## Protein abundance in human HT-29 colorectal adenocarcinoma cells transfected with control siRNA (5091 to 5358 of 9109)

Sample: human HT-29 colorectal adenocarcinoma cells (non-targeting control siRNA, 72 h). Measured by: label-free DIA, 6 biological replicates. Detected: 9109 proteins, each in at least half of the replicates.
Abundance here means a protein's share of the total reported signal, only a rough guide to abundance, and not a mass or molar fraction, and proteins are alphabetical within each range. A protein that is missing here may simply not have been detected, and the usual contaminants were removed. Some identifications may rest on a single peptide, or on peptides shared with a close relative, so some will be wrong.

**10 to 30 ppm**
AAK1 [Q2M2I8]; AGFG2 [O95081]; AGPAT1 [Q99943]; AHDC1 [Q5TGY3]; ALG6 [Q9Y672]; ALKBH5 [Q6P6C2]; ANAPC2 [Q9UJX6]; ANKRD28 [O15084].
AP4M1 [O00189]; APAF1 [O14727]; APOL2 [Q9BQE5]; ARFGAP3 [Q9NP61]; ARFRP1 [Q13795]; ARHGAP45 [Q92619]; ARHGEF11 [O15085]; ARHGEF6 [Q15052].
ARL13B [Q3SXY8]; ARMC9 [Q7Z3E5]; ARSL [P51690]; AXIN2 [Q9Y2T1]; BOLA3 [Q53S33]; BORCS5 [Q969J3]; BRD7 [Q9NPI1]; BSDC1 [Q9NW68].
C19orf47 [Q8N9M1]; CARD9 [Q9H257]; CCDC186 [Q7Z3E2]; CCL15 [Q16663]; CCM2 [Q9BSQ5]; CCNC [P24863]; CCNL1 [Q9UK58]; CDCA8 [Q53HL2].
CDK4 [P11802]; CDS1 [Q92903]; CEP170 [Q5SW79]; CERT1 [Q9Y5P4]; CGREF1 [Q99674]; CHAC2 [Q8WUX2]; CHAF1B [Q13112]; CHKA [P35790].
CHMP7 [Q8WUX9]; CIAO3 [Q9H6Q4]; CNKSR1 [Q969H4]; CPTP [Q5TA50]; CRB3 [Q9BUF7]; CRBN [Q96SW2]; CRTC1 [Q6UUV9]; CUTC [Q9NTM9].
CWC25 [Q9NXE8]; DAG1 [Q14118]; DCAF5 [Q96JK2]; DDB2 [Q92466]; DFFB [O76075]; DHX40 [Q8IX18]; DOLPP1 [Q86YN1]; DPH2 [Q9BQC3].
EBAG9 [O00559]; EDEM3 [Q9BZQ6]; EEF1AKMT4 [P0DPD7]; EFNB2 [P52799]; EHMT2 [Q96KQ7]; EMC8 [O43402]; ENPP4 [Q9Y6X5]; ENTPD6 [O75354].
EPN3 [Q9H201]; ERG28 [Q9UKR5]; ESRRA [P11474]; ESS2 [Q96DF8]; EXPH5 [Q8NEV8]; F8A1 [P23610]; FAHD2A [Q96GK7]; FAM117B [Q6P1L5].
FBXO7 [Q9Y3I1]; FNTB [P49356]; FOXA1 [P55317]; GCAT [O75600]; GFOD2 [Q3B7J2]; GHDC [Q8N2G8]; GID8 [Q9NWU2]; GM2A [P17900].
GMNN [O75496]; GOLGA1 [Q92805]; GOLGA3 [Q08378]; GPATCH1 [Q9BRR8]; GPD1 [P21695]; GPR89A/GPR89B [B7ZAQ6]; GPS2 [Q13227]; GPT [P24298].
GUCA2A [Q02747]; HEATR5B [Q9P2D3]; HEXIM1 [O94992]; HMGN4 [O00479]; HPS3 [Q969F9]; IGFBP2 [P18065]; IGSF22 [Q8N9C0]; INAVA [Q3KP66].
INIP [Q9NRY2]; INO80 [Q9ULG1]; INTS2 [Q9H0H0]; ISG20L2 [Q9H9L3]; JMJD7 [P0C870]; KCTD9 [Q7L273]; KLHL11 [Q9NVR0]; KNOP1 [Q1ED39].
KNSTRN [Q9Y448]; L3MBTL3 [Q96JM7]; LAGE3 [Q14657]; LENG8 [Q96PV6]; LIN54 [Q6MZP7]; LMO4 [P61968]; LRP10 [Q7Z4F1]; LRP11 [Q86VZ4].
LRP5 [O75197]; LRP8 [Q14114]; LSM1 [O15116]; LYRM4 [Q9HD34]; LYSMD2 [Q8IV50]; LZTS2 [Q9BRK4]; MACC1 [Q6ZN28]; MACO1 [Q8N5G2].
MAN1A2 [O60476]; MAX [P61244]; ME3 [Q16798]; MED10 [Q9BTT4]; MED18 [Q9BUE0]; MED25 [Q71SY5]; MED30 [Q96HR3]; METTL26 [Q96S19].
METTL3 [Q86U44]; MIDEAS [Q6PJG2]; MORC3 [Q14149]; MRM2 [Q9UI43]; MRPS18C [Q9Y3D5]; MSRA [Q9UJ68]; MTHFSD [Q2M296]; NABP2 [Q9BQ15].
NCOA4 [Q13772]; NEDD1 [Q8NHV4]; NEMP1 [O14524]; NFYA [P23511]; NLRX1 [Q86UT6]; NME7 [Q9Y5B8]; NMNAT1 [Q9HAN9]; NOL8 [Q76FK4].
NOX1 [Q9Y5S8]; NPC1 [O15118]; NR2C2AP [Q86WQ0]; NYNRIN [Q9P2P1]; P3H1 [Q32P28]; PEX6 [Q13608]; PHKG2 [P15735]; PHYKPL [Q8IUZ5].
PIGO [Q8TEQ8]; PISD [Q9UG56]; PLEK2 [Q9NYT0]; PMS1 [P54277]; POGK [Q9P215]; POLD4 [Q9HCU8]; POLE [Q07864]; POLE2 [P56282].
POLR3E [Q9NVU0]; PPFIBP1 [Q86W92]; PPOX [P50336]; PPP2R2D [Q66LE6]; PPT2 [Q9UMR5]; PRKRIP1 [Q9H875]; PRORP [O15091]; PRPF18 [Q99633].
PRPF39 [Q86UA1]; PSMB9 [P28065]; PTEN [P60484]; PTPN9 [P43378]; PTPRJ [Q12913]; Uncharacterized protein FLJ45252 (Q6ZSR9); RAB9A [P51151]; RALGAPA2 [Q2PPJ7].
RANBP17 [Q9H2T7]; RANBP6 [O60518]; RARRES1 [P49788]; REPS2 [Q8NFH8]; RERE [Q9P2R6]; RETSAT [Q6NUM9]; RFK [Q969G6]; RHBDD2 [Q6NTF9].
RHBDF1 [Q96CC6]; RINT1 [Q6NUQ1]; RIOK1 [Q9BRS2]; RLF [Q13129]; RLIG1 [Q8N999]; RMND1 [Q9NWS8]; RNF123 [Q5XPI4]; RRM2B [Q7LG56].
RRN3 [Q9NYV6]; RTN4IP1 [Q8WWV3]; RUFY3 [Q7L099]; RWDD1 [Q9H446]; SAMD9L [Q8IVG5]; SCYL3 [Q8IZE3]; SEC14L2 [O76054]; SERINC3 [Q13530].
SH3D19 [Q5HYK7]; SIRT6 [Q8N6T7]; SKP2 [Q13309]; SLC33A1 [O00400]; SLC5A3 [P53794]; SMARCAD1 [Q9H4L7]; SMC5 [Q8IY18]; SMG9 [Q9H0W8].
SMIM12 [Q96EX1]; SNX29 [Q8TEQ0]; SNX33 [Q8WV41]; SOS1 [Q07889]; SP110 [Q9HB58]; SPC25 [Q9HBM1]; SPG7 [Q9UQ90]; STBD1 [O95210].
STX16 [O14662]; STX19 [Q8N4C7]; STX4 [Q12846]; SUGP1 [Q8IWZ8]; SVIP [Q8NHG7]; SYTL1 [Q8IYJ3]; TARBP2 [Q15633]; TAX1BP1 [Q86VP1].
TBC1D2 [Q9BYX2]; TBC1D8B [Q0IIM8]; TCF12 [Q99081]; TDRD7 [Q8NHU6]; TENT2 [Q6PIY7]; TGS1 [Q96RS0]; THUMPD3 [Q9BV44]; TM7SF3 [Q9NS93].
TMEM177 [Q53S58]; TMEM230 [Q96A57]; TMEM30B [Q3MIR4]; TMEM54 [Q969K7]; TNFAIP8L1 [Q8WVP5]; TNIK [Q9UKE5]; TNK2 [Q07912]; TOP3A [Q13472].
TOR1A [O14656]; TRABD [Q9H4I3]; TRAF6 [Q9Y4K3]; TRPC4AP [Q8TEL6]; TSPYL1 [Q9H0U9]; TSR2 [Q969E8]; TTC27 [Q6P3X3]; TUBB3 [Q13509].
UCKL1 [Q9NWZ5]; UFSP2 [Q9NUQ7]; UQCC6 [Q69YU5]; USH1C [Q9Y6N9]; USP1 [O94782]; USP43 [Q70EL4]; UXS1 [Q8NBZ7]; VEZF1 [Q14119].
VPS8 [Q8N3P4]; VTI1A [Q96AJ9]; WASF1 [Q92558]; WDR59 [Q6PJI9]; WRAP53 [Q9BUR4]; ZC3H7B [Q9UGR2]; ZC3HAV1L [Q96H79]; ZCCHC3 [Q9NUD5].
ZFAND5 [O76080]; ZNF346 [Q9UL40]; ZNF524 [Q96C55]; ZZEF1 [O43149].